Title: TPP2, Uncharacterized protein in Equus caballus

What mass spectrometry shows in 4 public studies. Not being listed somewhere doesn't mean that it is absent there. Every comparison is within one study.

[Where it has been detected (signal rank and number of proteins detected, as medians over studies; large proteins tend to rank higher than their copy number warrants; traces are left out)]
- myofibroblasts; rank 780 of 3200 (1 study)
- right atrium; rank 1100 of 3900 (2 studies, 920 to 1200)
- left atrium; rank 960 of 3100 (3 studies, 530 to 1200)
- right ventricle; rank 1300 of 4600 (1 study)
- left ventricle; rank 1200 of 3600 (2 studies, 960 to 1500)